Title: Gabra3 (Gamma-aminobutyric acid receptor subunit alpha-3), Rattus norvegicus [P20236]

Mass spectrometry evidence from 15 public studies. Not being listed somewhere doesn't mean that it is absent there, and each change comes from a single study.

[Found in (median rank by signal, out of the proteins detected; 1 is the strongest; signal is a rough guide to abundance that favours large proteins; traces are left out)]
frontal cortex	no. 1900 of 6700 (1 study)
spinal cord	no. 1900 of 6200 (3 studies, 1600 to 2900)
cortical neurons	no. 1900 of 4700 (1 study)
lateral septum	no. 1800 of 3800 (1 study)
medial prefrontal cortex	no. 2000 of 4500 (1 study)
medial amygdala	no. 2200 of 4500 (1 study)
hippocampus	no. 3400 of 8000 (3 studies, 3300 to 4900)
brain	no. 3100 of 5500 (2 studies, 1800 to 4400)
nucleus accumbens	no. 3700 of 5900 (2 studies, 3100 to 4300)
neurointermediate lobe of pituitary	no. 5400 of 7800 (1 study)

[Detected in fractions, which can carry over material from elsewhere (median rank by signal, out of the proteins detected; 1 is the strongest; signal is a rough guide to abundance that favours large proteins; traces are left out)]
frontal cortex, synaptosomes	no. 1300 of 6700 (1 study)

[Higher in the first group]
NHE6 knockout vs wild type — hippocampus of 8.5-month-old male rats — 1.6x (n=7)